**Potassium channel tetramerization domain containing 12 (KCTD12) in Sus scrofa**

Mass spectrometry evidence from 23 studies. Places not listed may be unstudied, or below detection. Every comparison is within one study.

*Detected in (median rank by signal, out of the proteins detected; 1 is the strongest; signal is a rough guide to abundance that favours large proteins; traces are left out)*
* airway leukocytes: no. 140 of 2400 (1 study)
* small intestine submucosa: no. 140 of 1300 (1 study)
* peripheral blood mononuclear cells: no. 260 of 2800 (1 study)
* lung: no. 290 of 2800 (2 studies, 100 to 470)
* lung: no. 400 of 4200 (2 studies, 310 to 490)
* lung lower lobe: no. 450 of 3200 (1 study)
* lung upper lobe: no. 440 of 2900 (1 study)
* breast: no. 400 of 2200 (1 study)
* longissimus dorsi muscle: no. 870 of 5100 (1 study)
* artery: no. 590 of 2100 (1 study)
* endometrium: no. 980 of 5100 (1 study)
* vocal fold: no. 570 of 1600 (1 study)
* caudate nucleus: no. 1200 of 5100 (1 study)
* blood plasma: no. 540 of 1000 (1 study)
* jejunum: no. 1000 of 3500 (1 study)
* right ventricle: no. 1200 of 5000 (1 study)
* right atrium: no. 1200 of 5200 (1 study)
* left ventricle: no. 1300 of 5000 (1 study)
* left atrium: no. 1400 of 5200 (1 study)
* cerebral cortex: no. 1300 of 4600 (1 study)
* fermented sausage (Sus scrofa with Lactococcus lactis): no. 840 of 1900 (1 study)
* pancreas: no. 1700 of 6500 (2 studies, 1600 to 1800)
* liver: no. 1900 of 5600 (1 study)
* distal colon: no. 1500 of 3200 (1 study)
* granulosa cells: no. 1600 of 3100 (1 study)
* proximal colon: no. 1800 of 3500 (1 study)
* heart: no. 1500 of 2400 (1 study)
* kidney: no. 1800 of 3300 (1 study)
* skeletal muscle: no. 1800 of 3000 (1 study)
* ileum: no. 2200 of 3300 (1 study)
* duodenum: no. 2400 of 3500 (1 study)
* pancreatic ductal organoids: no. 4900 of 8300 (1 study)

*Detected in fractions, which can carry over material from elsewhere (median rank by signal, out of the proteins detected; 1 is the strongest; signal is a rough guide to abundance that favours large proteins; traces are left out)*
* artery, decellularized extracellular matrix: no. 420 of 2400 (1 study)

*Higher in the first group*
* skeletal muscle (tibialis cranialis) of 3.5-month-old pigs | Duchenne muscular dystrophy model (DMD exon 52 deletion) vs wild type | 3.1× (n=3)

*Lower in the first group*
* longissimus dorsi muscle of large-body Lijiang pigs | 6 months vs 0 months old, large-body Lijiang pigs | 3.3× (n=3)
* longissimus dorsi muscle of small-body Lijiang pigs | 6 months vs 0 months old, small-body Lijiang pigs | 3.5× (n=3)